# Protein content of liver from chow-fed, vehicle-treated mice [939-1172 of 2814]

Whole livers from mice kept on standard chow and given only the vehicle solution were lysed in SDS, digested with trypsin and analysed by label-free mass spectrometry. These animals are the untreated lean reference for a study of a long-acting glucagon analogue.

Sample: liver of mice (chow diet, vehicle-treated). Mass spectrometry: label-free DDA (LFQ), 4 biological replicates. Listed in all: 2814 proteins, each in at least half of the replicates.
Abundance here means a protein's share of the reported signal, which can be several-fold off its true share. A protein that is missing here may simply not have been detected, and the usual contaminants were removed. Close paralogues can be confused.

939. Samm50 – Sorting and assembly machinery component 50 homolog [Q8BGH2]; 140 ppm
940. Ndufb11 – NADH dehydrogenase [ubiquinone] 1 beta subcomplex subunit 11, mitochondrial [O09111]; 140 ppm
941. Ddx1 – ATP-dependent RNA helicase DDX1 [Q91VR5]; 140 ppm
942. Uggt1 – UDP-glucose:glycoprotein glucosyltransferase 1 [Q6P5E4]; 140 ppm
943. Derl2 – Derlin-2 [Q8BNI4]; 140 ppm
944. Fads2 – Acyl-CoA 6-desaturase [Q9Z0R9]; 140 ppm
945. Ctsz – Cathepsin Z [Q9WUU7]; 140 ppm
946. Psmd12 – 26S proteasome non-ATPase regulatory subunit 12 [Q9D8W5]; 140 ppm
947. Mtpn – Myotrophin [P62774]; 140 ppm
948. Fkbp4 – Peptidyl-prolyl cis-trans isomerase FKBP4 [P30416]; 140 ppm
949. Septin2 – Septin-2 [P42208]; 140 ppm
950. Hspa1a/Hspa1b – Heat shock 70 kDa protein 1A [Q61696]; 140 ppm
951. Nqo2 – Ribosyldihydronicotinamide dehydrogenase [quinone] [Q9JI75]; 140 ppm
952. Bbox1 – Gamma-butyrobetaine dioxygenase [Q924Y0]; 140 ppm
953. Eif2b1 – Translation initiation factor eIF2B subunit alpha [Q99LC8]; 140 ppm
954. Rab11b/Rab11a – Ras-related protein Rab-11B [P46638]; 140 ppm
955. Ndufs6 – NADH dehydrogenase [ubiquinone] iron-sulfur protein 6, mitochondrial [P52503]; 140 ppm
956. Tmed5 – Transmembrane emp24 domain-containing protein 5 [Q9CXE7]; 140 ppm
957. Otub1 – Ubiquitin thioesterase OTUB1 [Q7TQI3]; 140 ppm
958. Slco1a1 – Solute carrier organic anion transporter family member 1A1 [Q9QXZ6]; 140 ppm
959. Upb1 – Beta-ureidopropionase [Q8VC97]; 140 ppm
960. Ndufa2 – NADH dehydrogenase [ubiquinone] 1 alpha subcomplex subunit 2 [Q9CQ75]; 140 ppm
961. Pcbd2 – Pterin-4-alpha-carbinolamine dehydratase 2 [Q9CZL5]; 140 ppm
962. Nono – Non-POU domain-containing octamer-binding protein [Q99K48]; 140 ppm
963. Ak4 – Adenylate kinase 4, mitochondrial [Q9WUR9]; 140 ppm
964. Hdgf – Hepatoma-derived growth factor [P51859]; 140 ppm
965. Pdxk – Pyridoxal kinase [Q8K183]; 140 ppm
966. Serpinc1 – Antithrombin-III [P32261]; 130 ppm
967. Hsd17b11 – Estradiol 17-beta-dehydrogenase 11 [Q9EQ06]; 130 ppm
968. Marchf5 – E3 ubiquitin-protein ligase MARCHF5 [Q3KNM2]; 130 ppm
969. Tmed9 – Transmembrane emp24 domain-containing protein 9 [Q99KF1]; 130 ppm
970. Glb1 – Beta-galactosidase [P23780]; 130 ppm
971. Banf1 – Barrier-to-autointegration factor [O54962]; 130 ppm, seen in 2 of 4
972. Clpp – ATP-dependent Clp protease proteolytic subunit, mitochondrial [O88696]; 130 ppm
973. Plpbp – Pyridoxal phosphate homeostasis protein [Q9Z2Y8]; 130 ppm
974. Cdc42 – Cell division control protein 42 homolog [P60766]; 130 ppm
975. Ndufb1 – NADH dehydrogenase [ubiquinone] 1 beta subcomplex subunit 1 [P0DN34]; 130 ppm
976. Ptges2 – Prostaglandin E synthase 2 [Q8BWM0]; 130 ppm
977. Eif2s2 – Eukaryotic translation initiation factor 2 subunit 2 [Q99L45]; 130 ppm
978. Hao1 – 2-Hydroxyacid oxidase 1 [Q9WU19]; 130 ppm
979. Ociad1 – OCIA domain-containing protein 1 [Q9CRD0]; 130 ppm
980. Sumo3 – Small ubiquitin-related modifier 3 [Q9Z172]; 130 ppm
981. Ndufs8 – NADH dehydrogenase [ubiquinone] iron-sulfur protein 8, mitochondrial [Q8K3J1]; 130 ppm
982. Pkm – Pyruvate kinase PKM [P52480]; 130 ppm
983. Caprin1 – Caprin-1 [Q60865]; 130 ppm
984. Sdhd – Succinate dehydrogenase [ubiquinone] cytochrome b small subunit, mitochondrial [Q9CXV1]; 130 ppm
985. Eif3g – Eukaryotic translation initiation factor 3 subunit G [Q9Z1D1]; 130 ppm
986. Ddah1 – N(G),N(G)-dimethylarginine dimethylaminohydrolase 1 [Q9CWS0]; 130 ppm
987. Dhx9 – ATP-dependent RNA helicase A [O70133]; 130 ppm
988. Pycr3 – Pyrroline-5-carboxylate reductase 3 [Q9DCC4]; 130 ppm
989. Mgll – Monoglyceride lipase [O35678]; 130 ppm
990. Glyctk – Glycerate kinase [Q8QZY2]; 130 ppm
991. Ptgr2 – Prostaglandin reductase 2 [Q8VDQ1]; 130 ppm
992. Ddc – Aromatic-L-amino-acid decarboxylase [O88533]; 130 ppm
993. Prxl2a – Peroxiredoxin-like 2A [Q9CYH2]; 130 ppm
994. Dynll2 – Dynein light chain 2, cytoplasmic [Q9D0M5]; 130 ppm
995. Psmc2 – 26S proteasome regulatory subunit 7 [P46471]; 130 ppm
996. Nars1 – Asparagine--tRNA ligase, cytoplasmic [Q8BP47]; 130 ppm
997. Apoa4 – Apolipoprotein A-IV [P06728]; 130 ppm
998. Retsat – All-trans-retinol 13,14-reductase [Q64FW2]; 130 ppm
999. Arpc4 – Actin-related protein 2/3 complex subunit 4 [P59999]; 130 ppm
1000. Psmb7 – Proteasome subunit beta type-7 [P70195]; 130 ppm
1001. Hnrnpc – Heterogeneous nuclear ribonucleoproteins C1/C2 [Q9Z204]; 130 ppm
1002. H2-D1 – H-2 class I histocompatibility antigen, D-B alpha chain [P01899]; 130 ppm
1003. Dpp3 – Dipeptidyl peptidase 3 [Q99KK7]; 130 ppm
1004. Srsf1 – Serine/arginine-rich splicing factor 1 [Q6PDM2]; 130 ppm
1005. H2-K1 – H-2 class I histocompatibility antigen, K-B alpha chain [P01901]; 130 ppm
1006. Endog – Endonuclease G, mitochondrial [O08600]; 130 ppm
1007. Tagln2 – Transgelin-2 [Q9WVA4]; 130 ppm
1008. Acot12 – Acetyl-coenzyme A thioesterase [Q9DBK0]; 130 ppm
1009. Psmd2 – 26S proteasome non-ATPase regulatory subunit 2 [Q8VDM4]; 130 ppm
1010. Lmnb2 – Lamin-B2 [P21619]; 130 ppm
1011. Glrx – Glutaredoxin-1 [Q9QUH0]; 130 ppm
1012. Rhoa – Transforming protein RhoA [Q9QUI0]; 130 ppm
1013. Atp6v1e1 – V-type proton ATPase subunit E 1 [P50518]; 130 ppm
1014. Ptgr3 – Prostaglandin reductase-3 [Q8BGC4]; 120 ppm
1015. Vps35 – Vacuolar protein sorting-associated protein 35 [Q9EQH3]; 120 ppm
1016. Serpina1e – Alpha-1-antitrypsin 1-5 [Q00898]; 120 ppm, seen in 3 of 4
1017. Ndufs7 – NADH dehydrogenase [ubiquinone] iron-sulfur protein 7, mitochondrial [Q9DC70]; 120 ppm
1018. Nsun2 – RNA cytosine C(5)-methyltransferase NSUN2 [Q1HFZ0]; 120 ppm
1019. Coq7 – NADPH-dependent 3-demethoxyubiquinone 3-hydroxylase, mitochondrial [P97478]; 120 ppm
1020. Rab10 – Ras-related protein Rab-10 [P61027]; 120 ppm
1021. Derl1 – Derlin-1 [Q99J56]; 120 ppm
1022. Eif4g1 – Eukaryotic translation initiation factor 4 gamma 1 [Q6NZJ6]; 120 ppm
1023. Abhd11 – sn-1-specific diacylglycerol lipase ABHD11 [Q8K4F5]; 120 ppm
1024. Psma3 – Proteasome subunit alpha type-3 [O70435]; 120 ppm
1025. Prodh2 – Hydroxyproline dehydrogenase [Q8VCZ9]; 120 ppm
1026. Bckdhb – 2-oxoisovalerate dehydrogenase subunit beta, mitochondrial [Q6P3A8]; 120 ppm
1027. Arpc5 – Actin-related protein 2/3 complex subunit 5 [Q9CPW4]; 120 ppm
1028. Gpam – Glycerol-3-phosphate acyltransferase 1, mitochondrial [Q61586]; 120 ppm
1029. Mecr – Enoyl-[acyl-carrier-protein] reductase, mitochondrial [Q9DCS3]; 120 ppm
1030. Fbl – rRNA 2'-O-methyltransferase fibrillarin [P35550]; 120 ppm
1031. Itgb1 – Integrin beta-1 [P09055]; 120 ppm
1032. Ap2a2 – AP-2 complex subunit alpha-2 [P17427]; 120 ppm
1033. Capzb – F-actin-capping protein subunit beta [P47757]; 120 ppm
1034. Cdh2 – Cadherin-2 [P15116]; 120 ppm
1035. Hprt1 – Hypoxanthine-guanine phosphoribosyltransferase [P00493]; 120 ppm
1036. Gstm6 – Glutathione S-transferase Mu 6 [O35660]; 120 ppm
1037. Fkbp3 – Peptidyl-prolyl cis-trans isomerase FKBP3 [Q62446]; 120 ppm
1038. Erap1 – Endoplasmic reticulum aminopeptidase 1 [Q9EQH2]; 120 ppm
1039. Rab2a – Ras-related protein Rab-2A [P53994]; 120 ppm
1040. Snrpd2 – Small nuclear ribonucleoprotein Sm D2 [P62317]; 120 ppm
1041. Eif3a – Eukaryotic translation initiation factor 3 subunit A [P23116]; 120 ppm
1042. Tln1 – Talin-1 [P26039]; 120 ppm
1043. Sars1 – Serine--tRNA ligase, cytoplasmic [P26638]; 120 ppm
1044. Gne – Bifunctional UDP-N-acetylglucosamine 2-epimerase/N-acetylmannosamine kinase [Q91WG8]; 120 ppm
1045. Psmc4 – 26S proteasome regulatory subunit 6B [P54775]; 120 ppm
1046. Scly – Selenocysteine lyase [Q9JLI6]; 120 ppm
1047. Gaa – Lysosomal alpha-glucosidase [P70699]; 120 ppm
1048. C4b – Complement C4-B [P01029]; 120 ppm
1049. Sptbn1 – Spectrin beta chain, non-erythrocytic 1 [Q62261]; 120 ppm
1050. Lasp1 – LIM and SH3 domain protein 1 [Q61792]; 120 ppm
1051. Naxd – ATP-dependent (S)-NAD(P)H-hydrate dehydratase [Q9CZ42]; 120 ppm
1052. Anxa7 – Annexin A7 [Q07076]; 120 ppm
1053. Fam162a – Protein FAM162A [Q9D6U8]; 120 ppm
1054. Mtnd1 – NADH-ubiquinone oxidoreductase chain 1 [P03888]; 110 ppm
1055. Gjb1 – Gap junction beta-1 protein [P28230]; 110 ppm
1056. Atp6v1h – V-type proton ATPase subunit H [Q8BVE3]; 110 ppm
1057. Sepsecs – O-phosphoseryl-tRNA(Sec) selenium transferase [Q6P6M7]; 110 ppm
1058. Gng12 – Guanine nucleotide-binding protein G(I)/G(S)/G(O) subunit gamma-12 [Q9DAS9]; 110 ppm
1059. Eif4b – Eukaryotic translation initiation factor 4B [Q8BGD9]; 110 ppm
1060. Pgls – 6-phosphogluconolactonase [Q9CQ60]; 110 ppm
1061. Hsdl2 – Hydroxysteroid dehydrogenase-like protein 2 [Q2TPA8]; 110 ppm
1062. Nat8f1 – N-acetyltransferase 8F1 [Q9JIZ0]; 110 ppm
1063. Kgd4 – Alpha-ketoglutarate dehydrogenase component 4 [Q9CQX8]; 110 ppm
1064. Pcbp2 – Poly(rC)-binding protein 2 [Q61990]; 110 ppm
1065. Cap1 – Adenylyl cyclase-associated protein 1 [P40124]; 110 ppm
1066. Cope – Coatomer subunit epsilon [O89079]; 110 ppm
1067. Cand1 – Cullin-associated NEDD8-dissociated protein 1 [Q6ZQ38]; 110 ppm
1068. Man2a1 – Alpha-mannosidase 2 [P27046]; 110 ppm
1069. Nags – N-acetylglutamate synthase, mitochondrial [Q8R4H7]; 110 ppm
1070. Abce1 – ATP-binding cassette sub-family E member 1 [P61222]; 110 ppm
1071. Slc4a1 – Band 3 anion transport protein [P04919]; 110 ppm
1072. Tpd52l2 – Tumor protein D54 [Q9CYZ2]; 110 ppm
1073. Atp2a2 – Sarcoplasmic/endoplasmic reticulum calcium ATPase 2 [O55143]; 110 ppm
1074. Lpcat3 – Lysophospholipid acyltransferase 5 [Q91V01]; 110 ppm
1075. Ssb – Lupus La protein homolog [P32067]; 110 ppm
1076. Ahsa1 – Activator of 90 kDa heat shock protein ATPase homolog 1 [Q8BK64]; 110 ppm
1077. Ctnnd1 – Catenin delta-1 [P30999]; 110 ppm
1078. Slc16a1 – Monocarboxylate transporter 1 [P53986]; 110 ppm
1079. Ptbp3 – Polypyrimidine tract-binding protein 3 [Q8BHD7]; 110 ppm
1080. Usp5 – Ubiquitin carboxyl-terminal hydrolase 5 [P56399]; 110 ppm
1081. Mia3 – Transport and Golgi organization protein 1 homolog [Q8BI84]; 110 ppm
1082. Hnrnpa1 – Heterogeneous nuclear ribonucleoprotein A1 [P49312]; 110 ppm
1083. Eif5 – Eukaryotic translation initiation factor 5 [P59325]; 110 ppm
1084. Opa1 – Dynamin-like GTPase OPA1, mitochondrial [P58281]; 110 ppm
1085. Fn1 – Fibronectin [P11276]; 110 ppm
1086. Echdc1 – Ethylmalonyl-CoA decarboxylase [Q9D9V3]; 110 ppm
1087. Eif3i – Eukaryotic translation initiation factor 3 subunit I [Q9QZD9]; 110 ppm
1088. Srpra – Signal recognition particle receptor subunit alpha [Q9DBG7]; 110 ppm
1089. Huwe1 – E3 ubiquitin-protein ligase HUWE1 [Q7TMY8]; 110 ppm
1090. Rmdn1 – Regulator of microtubule dynamics protein 1 [Q9DCV4]; 110 ppm
1091. Syncrip – Heterogeneous nuclear ribonucleoprotein Q [Q7TMK9]; 110 ppm
1092. Rac1/Rac3 – Ras-related C3 botulinum toxin substrate 1 [P63001]; 110 ppm
1093. Vmp1 – Vacuole membrane protein 1 [Q99KU0]; 110 ppm
1094. Ces1e – Carboxylesterase 1E [Q64176]; 110 ppm
1095. Aars1 – Alanine--tRNA ligase, cytoplasmic [Q8BGQ7]; 110 ppm
1096. Ighg2b – Immunoglobulin heavy constant gamma 2B [P01867]; 110 ppm
1097. Itih4 – Inter alpha-trypsin inhibitor, heavy chain 4 [A6X935]; 110 ppm
1098. Acsm3 – Acyl-coenzyme A synthetase ACSM3, mitochondrial [Q3UNX5]; 110 ppm
1099. Gss – Glutathione synthetase [P51855]; 110 ppm
1100. Nucb1 – Nucleobindin-1 [Q02819]; 110 ppm
1101. Mlec – Malectin [Q6ZQI3]; 110 ppm
1102. Timm44 – Mitochondrial import inner membrane translocase subunit TIM44 [O35857]; 110 ppm
1103. Hpgd – 15-hydroxyprostaglandin dehydrogenase [NAD(+)] [Q8VCC1]; 110 ppm
1104. Clybl – Citramalyl-CoA lyase, mitochondrial [Q8R4N0]; 110 ppm
1105. Spcs1 – Signal peptidase complex subunit 1 [Q9D958]; 110 ppm
1106. Pxmp4 – Peroxisomal membrane protein 4 [Q9JJW0]; 110 ppm
1107. Tmco1 – Calcium load-activated calcium channel [Q921L3]; 110 ppm
1108. Chchd3 – MICOS complex subunit Mic19 [Q9CRB9]; 100 ppm
1109. Picalm – Phosphatidylinositol-binding clathrin assembly protein [Q7M6Y3]; 100 ppm
1110. Naprt – Nicotinate phosphoribosyltransferase [Q8CC86]; 100 ppm
1111. Ube2d3/Ube2d2b/Ube2d2 – Ubiquitin-conjugating enzyme E2 D3 [P61079]; 100 ppm, seen in 3 of 4
1112. Paics – Bifunctional phosphoribosylaminoimidazole carboxylase/phosphoribosylaminoimidazole succinocarboxamide synthetase [Q9DCL9]; 100 ppm
1113. Acy1 – Aminoacylase-1 [Q99JW2]; 100 ppm
1114. Timm50 – Mitochondrial import inner membrane translocase subunit TIM50 [Q9D880]; 100 ppm
1115. Dhcr7 – 7-dehydrocholesterol reductase [O88455]; 100 ppm
1116. Clic4 – Chloride intracellular channel protein 4 [Q9QYB1]; 100 ppm
1117. Psmd7 – 26S proteasome non-ATPase regulatory subunit 7 [P26516]; 100 ppm
1118. Strap – Serine-threonine kinase receptor-associated protein [Q9Z1Z2]; 100 ppm
1119. Thrap3 – Thyroid hormone receptor-associated protein 3 [Q569Z6]; 100 ppm
1120. Pctp – Phosphatidylcholine transfer protein [P53808]; 100 ppm
1121. Sqor – Sulfide:quinone oxidoreductase, mitochondrial [Q9R112]; 100 ppm
1122. Clu – Clusterin [Q06890]; 100 ppm
1123. Cmtr1 – Cap-specific mRNA (nucleoside-2'-O-)-methyltransferase 1 [Q9DBC3]; 100 ppm, seen in 3 of 4
1124. Copg1 – Coatomer subunit gamma-1 [Q9QZE5]; 100 ppm
1125. Sfxn2 – Sideroflexin-2 [Q925N2]; 100 ppm
1126. Copz1 – Coatomer subunit zeta-1 [P61924]; 100 ppm
1127. Zmpste24 – CAAX prenyl protease 1 homolog [Q80W54]; 100 ppm
1128. Galt – Galactose-1-phosphate uridylyltransferase [Q03249]; 100 ppm
1129. Snrpb/Snrpn – Small nuclear ribonucleoprotein-associated protein B [P27048]; 100 ppm
1130. Apool – MICOS complex subunit Mic27 [Q78IK4]; 100 ppm
1131. Gpx4 – Phospholipid hydroperoxide glutathione peroxidase GPX4 [O70325]; 100 ppm
1132. Prrc1 – Protein PRRC1 [Q3UPH1]; 100 ppm
1133. Kpnb1 – Importin subunit beta-1 [P70168]; 100 ppm
1134. Wdr1 – WD repeat-containing protein 1 [O88342]; 100 ppm
1135. Stoml2 – Stomatin-like protein 2, mitochondrial [Q99JB2]; 100 ppm
1136. Blmh – Bleomycin hydrolase [Q8R016]; 100 ppm
1137. Tmbim6 – Bax inhibitor 1 [Q9D2C7]; 100 ppm
1138. Dpysl2 – Dihydropyrimidinase-related protein 2 [O08553]; 100 ppm
1139. Galk1 – Galactokinase [Q9R0N0]; 100 ppm
1140. Rab5c – Ras-related protein Rab-5C [P35278]; 100 ppm
1141. Vcl – Vinculin [Q64727]; 100 ppm
1142. Pdcd6 – Programmed cell death protein 6 [P12815]; 100 ppm
1143. Apoc3 – Apolipoprotein C-III [P33622]; 100 ppm
1144. Ola1 – Obg-like ATPase 1 [Q9CZ30]; 100 ppm
1145. Fabp5 – Fatty acid-binding protein 5 [Q05816]; 100 ppm
1146. Psmb5 – Proteasome subunit beta type-5 [O55234]; 100 ppm
1147. Pfkl – ATP-dependent 6-phosphofructokinase, liver type [P12382]; 100 ppm
1148. Tardbp – TAR DNA-binding protein 43 [Q921F2]; 100 ppm
1149. Stat1 – Signal transducer and activator of transcription 1 [P42225]; 100 ppm
1150. Vapb – Vesicle-associated membrane protein-associated protein B [Q9QY76]; 100 ppm
1151. Hykk – Hydroxylysine kinase [Q5U5V2]; 100 ppm
1152. Calu – Calumenin [O35887]; 100 ppm
1153. Eif3b – Eukaryotic translation initiation factor 3 subunit B [Q8JZQ9]; 99 ppm
1154. Ostf1 – Osteoclast-stimulating factor 1 [Q62422]; 99 ppm
1155. Cyp4a10 – Cytochrome P450 4A10 [O88833]; 99 ppm
1156. Adh4 – All-trans-retinol dehydrogenase [NAD(+)] ADH4 [Q9QYY9]; 99 ppm
1157. Faah – Fatty-acid amide hydrolase 1 [O08914]; 98 ppm
1158. Flnb – Filamin-B [Q80X90]; 98 ppm
1159. Rap1b – Ras-related protein Rap-1b [Q99JI6]; 98 ppm
1160. Adi1 – Acireductone dioxygenase [Q99JT9]; 98 ppm
1161. Nutf2 – Nuclear transport factor 2 [P61971]; 98 ppm
1162. Vta1 – Vacuolar protein sorting-associated protein VTA1 homolog [Q9CR26]; 98 ppm, seen in 2 of 4
1163. Carhsp1 – Calcium-regulated heat stable protein 1 [Q9CR86]; 98 ppm
1164. Mat2a – S-adenosylmethionine synthase isoform type-2 [Q3THS6]; 98 ppm
1165. Hm13 – Signal peptide peptidase [Q9D8V0]; 98 ppm
1166. Saa1 – Serum amyloid A-1 protein [P05366]; 97 ppm
1167. Bpgm – Bisphosphoglycerate mutase [P15327]; 97 ppm
1168. Mucl3 – Mucin-like protein 3 [Q3TNW5]; 97 ppm
1169. Nnmt – Nicotinamide N-methyltransferase [O55239]; 97 ppm
1170. Lsm8 – U6 snRNA-associated Sm-like protein LSm8 [Q6ZWM4]; 97 ppm, seen in 3 of 4
1171. Ido2 – Indoleamine 2,3-dioxygenase 2 [Q8R0V5]; 97 ppm
1172. Ighm – Immunoglobulin heavy constant mu [P01872]; 97 ppm